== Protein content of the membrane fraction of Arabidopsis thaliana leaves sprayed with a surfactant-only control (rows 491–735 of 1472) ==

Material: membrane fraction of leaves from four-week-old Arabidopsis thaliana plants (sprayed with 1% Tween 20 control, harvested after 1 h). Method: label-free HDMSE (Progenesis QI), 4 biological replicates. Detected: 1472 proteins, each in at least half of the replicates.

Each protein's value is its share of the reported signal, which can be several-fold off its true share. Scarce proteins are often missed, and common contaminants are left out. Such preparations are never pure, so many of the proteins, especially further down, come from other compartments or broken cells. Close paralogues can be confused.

* At1g52780 RING-type E3 ubiquitin transferase; 410 ppm
* CBL6/CBL3/CBL2 Calcineurin B-like protein 6; 400 ppm, known location: vacuole
* ABCB4/ABCB21 ABC transporter B family member 4; 400 ppm, known location: cell membrane
* At1g08880/At1g54690/At1g51060/… Probable histone H2AXa; 400 ppm, known location: nucleus and chromosome
* PIP1.4 Probable aquaporin PIP1-4; 400 ppm, known location: cell membrane
* ND1 NADH-ubiquinone oxidoreductase chain 1; 400 ppm, known location: mitochondrion
* RPS3AB Small ribosomal subunit protein eS1y; 400 ppm, known location: cytoplasm
* CXE12 Probable carboxylesterase 12; 400 ppm
* REM12 B3 domain-containing protein REM12; 400 ppm, known location: nucleus
* CYT1/At3g55590 Mannose-1-phosphate guanylyltransferase 1; 400 ppm, known location: cytoplasm and nucleus
* HCF136 Photosystem II stability/assembly factor HCF136, chloroplastic; 400 ppm, known location: plastid and chloroplast
* SEC31B Protein transport protein SEC31 homolog B; 400 ppm, known location: Golgi and endoplasmic reticulum
* MFP1 MAR-binding filament-like protein 1; 390 ppm, known location: plastid and chloroplast
* LYSA2/LYSA1 Diaminopimelate decarboxylase 2, chloroplastic; 390 ppm, known location: plastid and chloroplast
* At3g44330 Nicalin; 390 ppm
* PSB27-1 Photosystem II repair protein PSB27-H1, chloroplastic; 390 ppm, known location: plastid and chloroplast
* APXT/PER14/PER15 L-ascorbate peroxidase T, chloroplastic; 390 ppm, known location: plastid and chloroplast
* RPS19A Small ribosomal subunit protein eS19z; 380 ppm
* AT3G10000.1; 380 ppm
* DEK4 DEK domain-containing chromatin-associated protein 4; 380 ppm, known location: nucleus and nucleolus
* TAT Tyrosine aminotransferase; 380 ppm
* MMT1 Methionine S-methyltransferase; 380 ppm, known location: cytoplasm
* AT5G59830.1; 380 ppm
* CHC2 Clathrin heavy chain 2; 380 ppm, known location: cytoplasmic vesicle membrane and membrane
* At2g30620 Histone H1.2; 380 ppm, known location: nucleus and chromosome
* At4g16000 Uncharacterized protein; 370 ppm
* RH11 DEAD-box ATP-dependent RNA helicase 11; 370 ppm
* BSK1 Serine/threonine-protein kinase BSK1; 370 ppm, known location: cell membrane
* DEK3 DEK domain-containing chromatin-associated protein 3; 370 ppm, known location: nucleus and nucleolus
* VDAC3 Mitochondrial outer membrane protein porin 3; 370 ppm, known location: cell membrane and mitochondrion
* SYP71 Syntaxin-71; 370 ppm, known location: membrane
* At1g13470 (thale cress) hypothetical protein; 370 ppm
* PHS1 Alpha-glucan phosphorylase 1; 370 ppm, known location: plastid and chloroplast
* At2g18210 At2g18210; 370 ppm
* EBF2 EIN3-binding F-box protein 2; 370 ppm, known location: nucleus
* GWD1 Alpha-glucan water dikinase 1, chloroplastic; 370 ppm, known location: plastid and chloroplast
* At3g61870 Plant/protein; 360 ppm
* FTSH8 ATP-dependent zinc metalloprotease FTSH 8, chloroplastic; 360 ppm, known location: plastid and chloroplast
* SVR3 Putative elongation factor TypA-like SVR3, chloroplastic; 360 ppm, known location: plastid and chloroplast
* GRF10 14-3-3-like protein GF14 epsilon; 360 ppm, known location: nucleus and cytoplasm
* SAMC1 S-adenosylmethionine carrier 1, chloroplastic/mitochondrial; 360 ppm, known location: mitochondrion and plastid
* RPS23A/RPS23B Small ribosomal subunit protein uS12z; 360 ppm
* DUF1 DUF724 domain-containing protein 1; 360 ppm, known location: nucleus
* LECRK62 L-type lectin-domain containing receptor kinase VI.2; 360 ppm, known location: cell membrane
* HEMA2 Glutamyl-tRNA reductase 2, chloroplastic; 360 ppm, known location: plastid and chloroplast
* AT5G08050.1; 360 ppm
* BETAC-AD/BETAB-AD Beta-adaptin-like protein C; 360 ppm, known location: Golgi and cytoplasmic vesicle
* GDPDL4 Glycerophosphodiester phosphodiesterase GDPDL4; 350 ppm, known location: cell membrane
* CBBY CBBY-like protein; 350 ppm, known location: plastid and chloroplast
* At3g52990 Pyruvate kinase; 350 ppm
* OVA1 Methionine--tRNA ligase, chloroplastic/mitochondrial; 350 ppm, known location: plastid and chloroplast
* rpl14 Large ribosomal subunit protein uL14c; 350 ppm, known location: plastid and chloroplast
* MDAR5 Monodehydroascorbate reductase, chloroplastic/mitochondrial; 350 ppm, known location: plastid and chloroplast
* At2g44640 Expressed protein; 350 ppm
* At2g14510 Leucine-rich repeat receptor-like serine/threonine-protein kinase At2g14510; 350 ppm, known location: cell membrane
* NPY4 Phototropic-responsive NPH3 family protein NPY4; 350 ppm, known location: cell membrane and cytoplasm
* UGGT UDP-glucose:glycoprotein glucosyltransferase; 340 ppm, known location: endoplasmic reticulum
* MSBP2 Membrane steroid-binding protein 2; 340 ppm, known location: cell membrane
* At2g45990 Ribosomal RNA small subunit methyltransferase G; 340 ppm
* AAE3 Oxalate--CoA ligase; 340 ppm, known location: cytoplasm
* SYT1 Synaptotagmin-1; 340 ppm, known location: cell membrane and endosome membrane
* PXG3 Probable peroxygenase 3; 340 ppm, known location: microsome membrane and plastid
* AER/P2 NADPH-dependent oxidoreductase 2-alkenal reductase; 340 ppm, known location: cytoplasm and nucleus
* At1g29880 Glycine--tRNA ligase, mitochondrial 1; 340 ppm, known location: mitochondrion and cytoplasm
* ARL8A/ARL8B ADP-ribosylation factor-like protein 8a; 340 ppm, known location: late endosome membrane and lysosome
* AT3G28290.1; 340 ppm
* AT1G10630.1; 340 ppm
* MTHFR1 Methylenetetrahydrofolate reductase (NADH) 1; 340 ppm
* CRK1 CDPK-related kinase 1; 330 ppm, known location: membrane
* RPL35A/RPL35C Large ribosomal subunit protein uL29z; 330 ppm
* RPS7B Small ribosomal subunit protein eS7y; 330 ppm
* ndhA NAD(P)H-quinone oxidoreductase subunit 1, chloroplastic; 330 ppm, known location: plastid and chloroplast
* GAE6 UDP-glucuronate 4-epimerase 6; 330 ppm, known location: Golgi
* VSP2 Vegetative storage protein 2; 330 ppm
* HHL1 Protein HHL1, chloroplastic; 330 ppm, known location: plastid and chloroplast
* At4g27640 AT4G27640 protein; 330 ppm
* CBSDUF2/CBSDUF1 DUF21 domain-containing protein At4g14230; 330 ppm, known location: membrane
* ECR Very-long-chain enoyl-CoA reductase; 330 ppm, known location: endoplasmic reticulum
* CCT3 T-complex protein 1 subunit gamma; 330 ppm, known location: cytoplasm
* SCY1 Preprotein translocase subunit SCY1, chloroplastic; 330 ppm, known location: plastid and chloroplast
* HCF244 Protein HIGH CHLOROPHYLL FLUORESCENCE PHENOTYPE 244, chloroplastic; 330 ppm, known location: plastid and chloroplast
* RABB1B Ras-related protein RABB1b; 330 ppm, known location: cell membrane
* AT1G15140.1; 330 ppm
* At5g50380 Exocyst subunit Exo70 family protein; 330 ppm
* PAGR Protein PECTIC ARABINOGALACTAN SYNTHESIS-RELATED; 330 ppm, known location: Golgi
* At1g11410 G-type lectin S-receptor-like serine/threonine-protein kinase At1g11410; 330 ppm, known location: cell membrane
* SD25 G-type lectin S-receptor-like serine/threonine-protein kinase SD2-5; 330 ppm, known location: membrane
* TMN9 Transmembrane 9 superfamily member 9; 330 ppm, known location: endosome membrane and Golgi
* At1g53240/At3g15020 Malate dehydrogenase 1, mitochondrial; 320 ppm, known location: mitochondrion
* TMN12 Transmembrane 9 superfamily member 12; 320 ppm, known location: endosome membrane and Golgi
* DXR 1-deoxy-D-xylulose 5-phosphate reductoisomerase, chloroplastic; 320 ppm, known location: plastid and chloroplast
* At4g02530 Thylakoid lumenal 16.5 kDa protein, chloroplastic; 320 ppm, known location: plastid and chloroplast
* PERK15 Proline-rich receptor-like protein kinase PERK15; 320 ppm, known location: cell membrane
* AT5G08540.1; 320 ppm
* At3g17940 Aldose 1-epimerase; 320 ppm
* MAM1 Methylthioalkylmalate synthase 1, chloroplastic; 310 ppm, known location: plastid and chloroplast
* TCTP1 Translationally-controlled tumor protein 1; 310 ppm, known location: cytoplasm and cytosol
* GH9B16 Endoglucanase 22; 310 ppm, known location: secreted
* At2g37660 Uncharacterized protein At2g37660, chloroplastic; 310 ppm, known location: plastid and chloroplast
* CAT2 Catalase-2; 310 ppm, known location: cytoplasm and cytosol
* At1g52510 (thale cress) hypothetical protein; 310 ppm
* GLO2 Glycolate oxidase 2; 300 ppm, known location: peroxisome
* AT5G46020.1; 300 ppm
* FAMT Farnesoic acid carboxyl-O-methyltransferase; 300 ppm
* TSN2 Ribonuclease TUDOR 2; 300 ppm, known location: cytoplasm and perinuclear region
* At5g37410 Similarity to unknown protein; 300 ppm
* PGDH1 D-3-phosphoglycerate dehydrogenase 1, chloroplastic; 300 ppm, known location: plastid and chloroplast
* PCMP-E2 Pentatricopeptide repeat-containing protein At4g19220, mitochondrial; 300 ppm, known location: mitochondrion
* BASS2 Sodium/pyruvate cotransporter BASS2, chloroplastic; 300 ppm, known location: membrane and plastid
* VAMP721/VAMP722/VAMP726/… Vesicle-associated membrane protein 721; 300 ppm, known location: cell membrane and early endosome membrane
* CRT3 Calreticulin-3; 300 ppm, known location: endoplasmic reticulum
* FOLD2 Bifunctional protein FolD 2; 300 ppm
* SYT5 Synaptotagmin-5; 300 ppm, known location: membrane
* NIR1 Ferredoxin--nitrite reductase, chloroplastic; 300 ppm, known location: plastid and chloroplast
* At1g21480 Exostosin family protein; 300 ppm
* METK3 S-adenosylmethionine synthase 3; 300 ppm, known location: cytoplasm
* STR9 Rhodanese-like domain-containing protein 9, chloroplastic; 300 ppm, known location: plastid and chloroplast
* APS1 Glucose-1-phosphate adenylyltransferase small subunit, chloroplastic; 300 ppm, known location: plastid and chloroplast
* STR10 Rhodanese-like domain-containing protein 10; 300 ppm, known location: membrane
* ABCG29 ABC transporter G family member 29; 300 ppm, known location: membrane
* GSTU20 Glutathione S-transferase U20; 300 ppm, known location: nucleus and cytoplasm
* CYSC1 Bifunctional L-3-cyanoalanine synthase/cysteine synthase C1, mitochondrial; 290 ppm, known location: mitochondrion
* CRK2/CDKD-3/CDKD-2/… Cysteine-rich receptor-like protein kinase 2; 290 ppm, known location: membrane
* ATPC ATP synthase subunit gamma, mitochondrial; 290 ppm, known location: mitochondrion
* At3g14620 Putative cytochrome P450; 290 ppm
* At1g29470 Probable methyltransferase PMT24; 290 ppm, known location: Golgi
* ASN1 Asparagine synthetase [glutamine-hydrolyzing] 1; 290 ppm
* SAHH2 Adenosylhomocysteinase 2; 290 ppm
* FTSHI1 Probable inactive ATP-dependent zinc metalloprotease FTSHI 1, chloroplastic; 290 ppm, known location: plastid and chloroplast
* GAD2/GAD4/GAD5/… Glutamate decarboxylase 2; 290 ppm
* UGP2/UGP1 UTP--glucose-1-phosphate uridylyltransferase 2; 290 ppm, known location: cytoplasm
* At1g65820 Glutathione S-transferase 3, mitochondrial; 290 ppm
* PRXIIF Peroxiredoxin-2F, mitochondrial; 290 ppm, known location: mitochondrion
* GGP1/GGP3 Gamma-glutamyl peptidase 1; 290 ppm, known location: cytoplasm and cytosol
* TOM40-2 Probable mitochondrial import receptor subunit TOM40-2; 290 ppm, known location: mitochondrion
* HEMC Porphobilinogen deaminase, chloroplastic; 280 ppm, known location: plastid and chloroplast
* At1g09640 Probable elongation factor 1-gamma 1; 280 ppm
* MTHFR2 Methylenetetrahydrofolate reductase (NADH) 2; 280 ppm
* At2g14110 Haloacid dehalogenase-like hydrolase (HAD) superfamily protein; 280 ppm
* At5g52420 DUF7733 domain-containing protein; 280 ppm
* At3g12345 (thale cress) hypothetical protein; 280 ppm
* PMI1 Protein PLASTID MOVEMENT IMPAIRED 1; 280 ppm, known location: cytoplasm
* GSTF2 Glutathione S-transferase F2; 280 ppm, known location: cytoplasm and cytosol
* At4g38220 N-acyl-aliphatic-L-amino acid amidohydrolase; 280 ppm
* RPL7C/RPL7D Large ribosomal subunit protein uL30x; 280 ppm
* SOQ1 Protein SUPPRESSOR OF QUENCHING 1, chloroplastic; 280 ppm, known location: plastid and chloroplast
* MYB124 Transcription factor MYB124; 280 ppm, known location: nucleus
* RPL18C Large ribosomal subunit protein eL18x; 280 ppm
* At1g29350 RNA polymerase II degradation factor-like protein (DUF1296); 280 ppm
* RTNLB8 Reticulon-like protein B8; 280 ppm, known location: endoplasmic reticulum
* SS1 Starch synthase 1, chloroplastic/amyloplastic; 280 ppm, known location: plastid and chloroplast
* AHA6 ATPase 6, plasma membrane-type; 280 ppm, known location: membrane
* AT1G29910.1; 280 ppm
* MPC4/MPC3/MPC2 Mitochondrial pyruvate carrier 4; 280 ppm, known location: mitochondrion
* BAM3 Beta-amylase 3, chloroplastic; 280 ppm, known location: plastid and chloroplast
* PGD2 6-phosphogluconate dehydrogenase, decarboxylating 2; 280 ppm, known location: cytoplasm and cytosol
* At5g23890 AT5G23890 protein; 280 ppm
* ISPH 4-hydroxy-3-methylbut-2-enyl diphosphate reductase, chloroplastic; 280 ppm, known location: plastid and chloroplast
* At1g47840 Hexokinase-like 1 protein; 280 ppm
* PPA6 Soluble inorganic pyrophosphatase 6, chloroplastic; 270 ppm, known location: plastid and chloroplast
* RPL18AD/RPL18A1 Large ribosomal subunit protein eL20w; 270 ppm
* OEP37 Outer envelope pore protein 37, chloroplastic; 270 ppm, known location: plastid and chloroplast
* PLDALPHA3 Phospholipase D alpha 3; 270 ppm, known location: cytoplasm and membrane
* ZEP Zeaxanthin epoxidase, chloroplastic; 270 ppm, known location: plastid and chloroplast
* RBG8 Glycine-rich RNA-binding protein 8; 270 ppm, known location: cytoplasm and nucleus
* RPI3 Probable ribose-5-phosphate isomerase 3, chloroplastic; 270 ppm, known location: plastid and chloroplast
* LIL3.1 Light-harvesting complex-like protein 3 isotype 1, chloroplastic; 270 ppm, known location: plastid and chloroplast
* AT5G19770.1; 270 ppm
* ACA11 Putative calcium-transporting ATPase 11, plasma membrane-type; 270 ppm, known location: membrane
* PGM2 Probable 2,3-bisphosphoglycerate-independent phosphoglycerate mutase 2; 270 ppm, known location: cytoplasm
* HPCA1 Leucine-rich repeat receptor protein kinase HPCA1; 270 ppm, known location: cell membrane
* RPL23A Large ribosomal subunit protein uL14x/uL14z/uL14y; 270 ppm
* TUBB5/TUBB1 Tubulin beta-5 chain; 270 ppm, known location: cytoplasm and cytoskeleton
* At5g28840 GDP-mannose 3,5-epimerase; 270 ppm
* FBA5 Fructose-bisphosphate aldolase 5, cytosolic; 260 ppm, known location: cytoplasm and cytosol
* Mge2 GrpE protein homolog 2, mitochondrial; 260 ppm, known location: mitochondrion
* CLPT2 ATP-dependent Clp protease ATP-binding subunit CLPT2, chloroplastic; 260 ppm, known location: plastid and chloroplast
* RPL37AB/RPL37AC Large ribosomal subunit protein eL43z; 260 ppm
* GAMMA-ADR AP-1 complex subunit gamma-1; 260 ppm, known location: Golgi and cytoplasmic vesicle
* LECRK41/LECRK61/LECRK81/… L-type lectin-domain containing receptor kinase IV.1; 260 ppm, known location: membrane
* At1g07560 Probable LRR receptor-like serine/threonine-protein kinase At1g07560; 260 ppm, known location: membrane
* PAT1 Anthranilate phosphoribosyltransferase, chloroplastic; 260 ppm, known location: plastid and chloroplast
* RABC1 Ras-related protein RABC1; 260 ppm, known location: cell membrane
* HXK1 Hexokinase-1; 260 ppm, known location: mitochondrion and nucleus
* INVF Probable alkaline/neutral invertase F; 260 ppm
* STT3A Dolichyl-diphosphooligosaccharide--protein glycosyltransferase subunit STT3A; 250 ppm, known location: endoplasmic reticulum
* RABH1B/RABH1C Ras-related protein RABH1b; 250 ppm, known location: Golgi and cytoplasm
* TSN1 Ribonuclease TUDOR 1; 250 ppm, known location: cytoplasm and cytoplasmic granule
* EIF4A1/TIF4A-2 Eukaryotic initiation factor 4A-1; 250 ppm, known location: cytoplasm
* RGP1 UDP-arabinopyranose mutase 1; 250 ppm, known location: cytoplasm and cytosol
* RPS17 Small ribosomal subunit protein uS17c; 250 ppm, known location: plastid and chloroplast
* PAG1 Proteasome subunit alpha type-3; 250 ppm, known location: cytoplasm and nucleus
* At1g17220 Translation initiation factor IF-2, chloroplastic; 250 ppm, known location: plastid and chloroplast
* At4g10320 Isoleucine--tRNA ligase, cytoplasmic; 250 ppm, known location: cytoplasm and cytosol
* ABCB25 ABC transporter B family member 25, mitochondrial; 250 ppm, known location: mitochondrion
* At5g27470 Serine--tRNA ligase, cytoplasmic; 250 ppm, known location: cytoplasm and cytosol
* At4g08430 Ulp1 protease family protein; 250 ppm
* ASP1 Aspartate aminotransferase, mitochondrial; 250 ppm, known location: mitochondrion
* At5g66530 glucose-6-phosphate 1-epimerase; 250 ppm
* NAP1;3 Nucleosome assembly protein 1;3; 240 ppm, known location: nucleus and cytoplasm
* RABB1C Ras-related protein RABB1c; 240 ppm, known location: cell membrane
* At5g24690 Uncharacterized protein At5g24690; 240 ppm
* At1g76010 Uncharacterized protein At1g76010; 240 ppm
* rps11 Small ribosomal subunit protein uS11c; 240 ppm, known location: plastid and chloroplast
* At3g47070 Uncharacterized protein At3g47070; 240 ppm
* PHOT1 Phototropin-1; 240 ppm, known location: cell membrane and cytoplasm
* RPS17A/RPS17B/RPS17D/… Small ribosomal subunit protein eS17z; 240 ppm
* At2g26500 Cytochrome b6f complex subunit (PetM); 240 ppm
* LACS4 Long chain acyl-CoA synthetase 4; 240 ppm
* GSH2 Glutathione synthetase, chloroplastic; 240 ppm, known location: plastid and chloroplast
* At3g62120 Proline--tRNA ligase, cytoplasmic; 240 ppm, known location: cytoplasm and cytosol
* PURA Adenylosuccinate synthetase, chloroplastic; 240 ppm, known location: plastid and chloroplast
* SFGH S-formylglutathione hydrolase; 240 ppm
* At1g36510 Nucleic acid-binding proteins superfamily; 240 ppm
* CYP79F1 Dihomomethionine N-hydroxylase; 240 ppm, known location: endoplasmic reticulum
* AAE15 Long-chain-fatty-acid--[acyl-carrier-protein] ligase AEE15, chloroplastic; 240 ppm, known location: plastid and chloroplast
* APA1 Aspartic proteinase A1; 240 ppm, known location: vacuole
* ALB3 Inner membrane protein ALBINO3, chloroplastic; 240 ppm, known location: plastid and chloroplast
* FBA6 Fructose-bisphosphate aldolase 6, cytosolic; 240 ppm, known location: cytoplasm and cytosol
* GDI1 Guanosine nucleotide diphosphate dissociation inhibitor 1; 240 ppm
* CLH1 Chlorophyllase-1; 230 ppm, known location: cytoplasm and cytosol
* OVA3 Glutamate--tRNA ligase, chloroplastic/mitochondrial; 230 ppm, known location: plastid and chloroplast
* AHA4 ATPase 4, plasma membrane-type; 230 ppm, known location: cell membrane
* FAX2 Protein FATTY ACID EXPORT 2, chloroplastic; 230 ppm, known location: plastid and chloroplast
* OEP161 Outer envelope pore protein 16-1, chloroplastic; 230 ppm, known location: plastid and chloroplast
* AAE16 Probable acyl-activating enzyme 16, chloroplastic; 230 ppm, known location: plastid and chloroplast
* SDH Sorbitol dehydrogenase; 230 ppm, known location: mitochondrion and cell membrane
* OHP1 Light-harvesting complex-like protein OHP1, chloroplastic; 230 ppm, known location: plastid and chloroplast
* DHAR1 Glutathione S-transferase DHAR1, mitochondrial; 230 ppm, known location: mitochondrion and cytoplasm
* HXK2 Hexokinase-2; 230 ppm, known location: mitochondrion
* ASNAP2/ASNAP1 Alpha-soluble NSF attachment protein 2; 230 ppm, known location: membrane
* MPPbeta Probable mitochondrial-processing peptidase subunit beta, mitochondrial; 230 ppm, known location: mitochondrion
* ycf4 Photosystem I assembly protein Ycf4; 230 ppm, known location: plastid and chloroplast
* OPR3 12-oxophytodienoate reductase 3; 230 ppm, known location: peroxisome
* AT5G17170.1; 230 ppm
* At2g33220 NADH dehydrogenase [ubiquinone] 1 alpha subcomplex subunit 13-B; 230 ppm, known location: mitochondrion
* At1g32430 Putative F-box/kelch-repeat protein At1g32430; 220 ppm
* YMF19 ATP synthase protein YMF19; 220 ppm, known location: mitochondrion
* LHCB2.1 Chlorophyll a-b binding protein 2.1, chloroplastic; 220 ppm, known location: plastid and chloroplast
* AT5G05520.1; 220 ppm
* RPL7AA Large ribosomal subunit protein eL8z; 220 ppm
* CCT8 T-complex protein 1 subunit theta; 220 ppm, known location: cytoplasm
* At2g35410 Putative chloroplast RNA binding protein; 220 ppm
* QCR9 Cytochrome b-c1 complex subunit 9, mitochondrial; 220 ppm, known location: mitochondrion
* NTRC NADPH-dependent thioredoxin reductase 3; 220 ppm, known location: plastid and chloroplast